Proteome of human OSU-CLL chronic lymphocytic leukemia cells under DMSO vehicle [1-421 of 843]

OSU-CLL is a cultured B-cell line derived from chronic lymphocytic leukemia. These cells received only the DMSO vehicle for 24 hours and were the controls in a study of SpiD3. SpiD3 is an experimental spirocyclic dimer that reacts covalently with cysteine residues, triggers the unfolded protein response and dampens NF-κB signalling. Whole-cell proteins were labelled with isobaric tags and analysed by mass spectrometry.

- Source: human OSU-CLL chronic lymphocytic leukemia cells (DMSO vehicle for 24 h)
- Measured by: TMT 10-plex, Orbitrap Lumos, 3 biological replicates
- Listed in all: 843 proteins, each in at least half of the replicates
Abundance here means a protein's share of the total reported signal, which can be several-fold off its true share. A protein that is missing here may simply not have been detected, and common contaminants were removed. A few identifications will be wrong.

EEF2: 17000 ppm; HSPD1: 15000 ppm; GAPDH: 13000 ppm; HSP90AA1: 13000 ppm; TUBA1A: 11000 ppm; ACTB: 11000 ppm; PKM: 10000 ppm; HSPA8: 9800 ppm; TUBB: 9400 ppm; ENO1: 9300 ppm; LCP1: 9100 ppm; FLNA: 8800 ppm; HSP90AB1: 8400 ppm; LDHB: 8300 ppm; MSN: 7200 ppm; HSP90B1: 6600 ppm; VCP: 6200 ppm; EEF1A1: 6100 ppm; NCL: 6100 ppm; XRCC5: 6000 ppm; RPL7A: 5400 ppm; TXN: 5300 ppm; ANXA6: 5300 ppm; EIF5A: 4800 ppm; CFL1: 4800 ppm; TPI1: 4700 ppm; HSPA5: 4700 ppm; PGK1: 4600 ppm; VIM: 4600 ppm; ATP5F1A: 4600 ppm.
PPIA: 4600 ppm; SLC25A5: 4500 ppm; RPS3: 4500 ppm; HSPA9: 4300 ppm; XRCC6: 4100 ppm; CALR: 4100 ppm; PSME1: 4000 ppm; RPS2: 4000 ppm; HNRNPK: 4000 ppm; LDHA: 4000 ppm; PFN1: 4000 ppm; CCT5: 4000 ppm; LRPPRC: 3900 ppm; EEF1G: 3900 ppm; UBA1: 3900 ppm; CCT2: 3900 ppm; RPL17: 3900 ppm; FASN: 3800 ppm; RAN: 3700 ppm; HLA-DRA: 3700 ppm; ATP5F1B: 3700 ppm; RPL5: 3600 ppm; TLN1: 3600 ppm; OAS2: 3600 ppm; ANXA2: 3600 ppm; HLA-A: 3500 ppm; TAGLN2: 3400 ppm; RPS3A: 3300 ppm; P4HB: 3300 ppm; VDAC1: 3300 ppm.
RPS7: 3200 ppm; CLTC: 3200 ppm; ACTC1: 3200 ppm; RPL4: 3200 ppm; PRKDC: 3100 ppm; STIP1: 3100 ppm; PRDX1: 3100 ppm; PCBP1: 3100 ppm; PHB1: 3100 ppm; PA2G4: 3100 ppm; LAP3: 3000 ppm; CCT7: 3000 ppm; EIF4A1: 3000 ppm; AHNAK: 3000 ppm; HNRNPD: 3000 ppm; MYH9: 3000 ppm; AARS1: 2900 ppm; ILF2: 2900 ppm; TFRC: 2900 ppm; PABPC1: 2900 ppm; HNRNPA2B1: 2800 ppm; HSPE1: 2800 ppm; TRIM28: 2800 ppm; RPLP2: 2800 ppm; CLIC1: 2800 ppm; SUB1: 2700 ppm; PARP1: 2700 ppm; PHB2: 2700 ppm; CCT3: 2700 ppm; CAP1: 2700 ppm.
NPM1: 2700 ppm; CORO1A: 2700 ppm; HNRNPM: 2600 ppm; CCT8: 2600 ppm; EPRS1: 2600 ppm; RPL11: 2600 ppm; PSME2: 2600 ppm; EIF3A: 2600 ppm; NME2: 2600 ppm; HSPA4: 2500 ppm; EZR: 2500 ppm; RPN1: 2500 ppm; RPL13A: 2500 ppm; ACLY: 2500 ppm; RPS19: 2500 ppm; MTHFD1: 2500 ppm; ATIC: 2500 ppm; GCN1: 2400 ppm; GPI: 2400 ppm; PRMT1: 2400 ppm; MDH2: 2400 ppm; ARHGDIB: 2400 ppm; KPNB1: 2300 ppm; ANXA5: 2300 ppm; PNP: 2300 ppm; PARK7: 2300 ppm; RPS9: 2200 ppm; NAP1L1: 2200 ppm; PRDX5: 2200 ppm; TXNDC5: 2200 ppm.
CCT6A: 2100 ppm; PSMC3: 2100 ppm; AHCY: 2100 ppm; EEF1B2: 2100 ppm; PGAM1: 2100 ppm; SSB: 2000 ppm; ANXA1: 2000 ppm; YWHAZ: 2000 ppm; H1-4: 2000 ppm; GARS1: 2000 ppm; RACK1: 2000 ppm; CANX: 2000 ppm; SF3B1: 1900 ppm; SLC25A6: 1900 ppm; PTPN6: 1900 ppm; SERBP1: 1900 ppm; RPL15: 1900 ppm; HYOU1: 1900 ppm; PDIA3: 1900 ppm; UBE2N: 1900 ppm; TUFM: 1900 ppm; RPL10A: 1900 ppm; PRDX2: 1900 ppm; RPL6: 1900 ppm; TARS1: 1900 ppm; H4C1: 1900 ppm; ANP32B: 1900 ppm; PLS3: 1900 ppm; SHMT2: 1900 ppm; PPA1: 1900 ppm.
TMSB4X: 1900 ppm; GANAB: 1900 ppm; H2BC12: 1800 ppm; HCLS1: 1800 ppm; TOMM40: 1800 ppm; CTSC: 1800 ppm; PGD: 1800 ppm; RPS13: 1800 ppm; H1-5: 1800 ppm; ATP5PD: 1800 ppm; GDI2: 1800 ppm; NACA: 1800 ppm; CAD: 1800 ppm; RPSA: 1800 ppm; ALDOA: 1700 ppm; CCT4: 1700 ppm; RPS6: 1700 ppm; RPL7: 1700 ppm; PCBP2: 1700 ppm; PCNA: 1700 ppm; WARS1: 1700 ppm; CKAP4: 1700 ppm; HMGB2: 1700 ppm; PPIB: 1600 ppm; RPS8: 1600 ppm; RUVBL1: 1600 ppm; PSMD2: 1600 ppm; EIF1: 1600 ppm; CDC42: 1600 ppm; RPS17: 1600 ppm.
ILF3: 1600 ppm; CMPK1: 1600 ppm; CS: 1600 ppm; RPS25: 1500 ppm; TALDO1: 1500 ppm; TPM4: 1500 ppm; IMMT: 1500 ppm; CAND1: 1500 ppm; GSTP1: 1500 ppm; RHOA: 1500 ppm; ST13: 1500 ppm; IMPDH2: 1500 ppm; IPO5: 1500 ppm; VARS1: 1500 ppm; RPL36: 1500 ppm; RPS15: 1500 ppm; TRAP1: 1500 ppm; ANP32E: 1500 ppm; DNAJA1: 1500 ppm; CACYBP: 1400 ppm; SAE1: 1400 ppm; MS4A1: 1400 ppm; PAK2: 1400 ppm; HMGB1: 1400 ppm; RAB7A: 1400 ppm; MX1: 1400 ppm; PAICS: 1400 ppm; RPS12: 1400 ppm; XPO1: 1400 ppm; PDIA4: 1400 ppm.
RPS24: 1400 ppm; IARS1: 1400 ppm; TCP1: 1400 ppm; GART: 1400 ppm; HNRNPA1: 1400 ppm; HP1BP3: 1400 ppm; CYCS: 1300 ppm; DDX3X: 1300 ppm; FUS: 1300 ppm; SET: 1300 ppm; YARS1: 1300 ppm; CNDP2: 1300 ppm; PDLIM1: 1300 ppm; HNRNPAB: 1300 ppm; NASP: 1300 ppm; RPS15A: 1300 ppm; PTGES3: 1300 ppm; MARS1: 1300 ppm; VAPA: 1300 ppm; PSMA1: 1300 ppm; PRKCSH: 1300 ppm; EIF5B: 1300 ppm; RPL23A: 1300 ppm; SYNCRIP: 1300 ppm; DHX9: 1300 ppm; APEX1: 1300 ppm; HSD17B10: 1300 ppm; LONP1: 1300 ppm; TKT: 1300 ppm; KHSRP: 1300 ppm.
HNRNPU: 1300 ppm; RPS10: 1200 ppm; C3: 1200 ppm; ACTR3: 1200 ppm; C1QBP: 1200 ppm; ARPC4: 1200 ppm; MYBBP1A: 1200 ppm; PSMB1: 1200 ppm; HLA-DQA1: 1200 ppm; RPS18: 1200 ppm; PTBP1: 1200 ppm; RPL32: 1200 ppm; CNN2: 1200 ppm; ETFB: 1200 ppm; RPS4X: 1200 ppm; PSMA2: 1200 ppm; RPS5: 1200 ppm; HLA-DRB1: 1200 ppm; RPL9: 1100 ppm; YWHAE: 1100 ppm; YWHAB: 1100 ppm; DYNC1H1: 1100 ppm; IQGAP1: 1100 ppm; IFI16: 1100 ppm; RARS1: 1100 ppm; PTMA: 1100 ppm; RPL10: 1100 ppm; ACO2: 1100 ppm; PMPCA: 1100 ppm; RPL27: 1100 ppm.
HSPH1: 1100 ppm; CBX3: 1100 ppm; EHD4: 1100 ppm; EIF4G1: 1100 ppm; DNAJC8: 1100 ppm; HNRNPC: 1100 ppm; DEK: 1100 ppm; NCF1B: 1000 ppm; CPNE3: 1000 ppm; TOMM70: 1000 ppm; ASNS: 1000 ppm; YBX1: 1000 ppm; SEPTIN7: 1000 ppm; RPS14: 1000 ppm; BTF3: 1000 ppm; EIF3B: 1000 ppm; CDC37: 1000 ppm; PSMC5: 1000 ppm; EIF2S1: 1000 ppm; MCM6: 1000 ppm; U2AF2: 1000 ppm; SARS1: 990 ppm; TPM3: 990 ppm; UQCRC1: 990 ppm; FARSB: 980 ppm; EEF1D: 980 ppm; ARF3: 970 ppm; G6PD: 970 ppm; PSME3: 970 ppm; ARL6IP5: 970 ppm.
OGDH: 960 ppm; H2AZ1: 960 ppm; DDX5: 950 ppm; PSAT1: 950 ppm; DUT: 950 ppm; RPL31: 940 ppm; BZW1: 930 ppm; FKBP4: 930 ppm; MARCKS: 930 ppm; GSTO1: 930 ppm; PPP1R14B: 920 ppm; RPL12: 920 ppm; SLC3A2: 920 ppm; RPL24: 920 ppm; HUWE1: 920 ppm; H3C1: 910 ppm; ETFA: 910 ppm; SNRPD3: 900 ppm; MCM7: 900 ppm; LRRC59: 890 ppm; RPL8: 890 ppm; ABCE1: 890 ppm; IDH1: 880 ppm; HLA-B: 880 ppm; RAB21: 880 ppm; RUVBL2: 880 ppm; GOT2: 880 ppm; SNRNP200: 870 ppm; RPS16: 870 ppm; NME1: 870 ppm.
RAP1A: 870 ppm; TBCA: 870 ppm; G3BP1: 870 ppm; ECHS1: 850 ppm; RPS27A: 850 ppm; SRRM1: 850 ppm; RPL30: 850 ppm; NAMPT: 840 ppm; ACAT2: 830 ppm; EIF2S3: 830 ppm; SND1: 830 ppm; DDX21: 820 ppm; TRIM25: 810 ppm; SNRPA: 810 ppm; MATR3: 800 ppm; MCM3: 800 ppm; KARS1: 800 ppm; USP5: 800 ppm; PSMA5: 790 ppm; ATP1A1: 790 ppm; TUBB4B: 790 ppm; UBE2M: 790 ppm; PSMD12: 780 ppm; ESYT1: 780 ppm; LMNB1: 770 ppm; FKBP3: 770 ppm; DDX18: 770 ppm; TIMM44: 770 ppm; PPM1G: 770 ppm; GLUD1: 760 ppm.
ERP29: 760 ppm; DPY30: 760 ppm; RAB3GAP1: 750 ppm; RPL22: 750 ppm; SRP14: 750 ppm; TPP2: 750 ppm; PDCD6: 740 ppm; BSG: 740 ppm; SRM: 730 ppm; ERO1A: 730 ppm; EIF4E: 720 ppm; VDAC2: 720 ppm; ATP5PO: 720 ppm; COPB1: 720 ppm; SFPQ: 720 ppm; COPG1: 720 ppm; ERAP1: 720 ppm; STAT1: 720 ppm; TMPO: 720 ppm; IDH2: 710 ppm; MZB1: 710 ppm; RAC2: 710 ppm; PSMD11: 710 ppm; RPL38: 700 ppm; MVP: 700 ppm; SNRPB: 700 ppm; AK2: 700 ppm; RAB8A: 700 ppm; HADHB: 690 ppm; P0DOX5 (Immunoglobulin gamma-1 heavy chain): 690 ppm.
EIF4B: 690 ppm; RPLP0: 690 ppm; OPA3: 690 ppm; TARDBP: 680 ppm; PEBP1: 680 ppm; HADHA: 680 ppm; ATP1B3: 680 ppm; METAP2: 680 ppm; CD48: 670 ppm; DNM1L: 670 ppm; RAB11B: 670 ppm; PPP2R1A: 670 ppm; HSD17B12: 660 ppm; PSMB3: 660 ppm; PSMC6: 660 ppm; NUDC: 660 ppm; CNPY2: 660 ppm; YWHAG: 650 ppm; DDX1: 650 ppm; RPL34: 650 ppm; TPT1: 650 ppm; DDX39A: 650 ppm; PSMB8: 650 ppm; PSMA7: 650 ppm; DDB1: 650 ppm; ACAT1: 640 ppm; GLO1: 640 ppm; MAP2K2: 640 ppm; DDOST: 640 ppm; CD70: 630 ppm.
SEC23B: 630 ppm.

Translation elongation factors, chaperones such as HSP90, HSP60 and HSC70, glycolytic enzymes and cytoskeletal proteins lead the list, as expected for a proliferating cell line. Leukocyte proteins such as plastin-2 (LCP1), moesin and the HLA-DR alpha chain rank highly, which fits a B-lymphocyte origin.